== Mus musculus Dnajb8, DnaJ homolog subfamily B member 8 ==

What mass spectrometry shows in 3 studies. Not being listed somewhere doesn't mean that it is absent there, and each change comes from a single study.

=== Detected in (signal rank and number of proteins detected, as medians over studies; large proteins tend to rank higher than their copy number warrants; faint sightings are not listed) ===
- testis [rank 5000 of 8400 (1 study)]

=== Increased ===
- CD3/CD28 activation for 48 h vs non-stimulated, empty vector [primary CD4+ T cells from mice transduced with an empty vector]: 1.8-fold (n=4)

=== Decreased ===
- Mov10l1 conditional knockout vs littermate control [testes of adult mice]: 8-fold (n=5)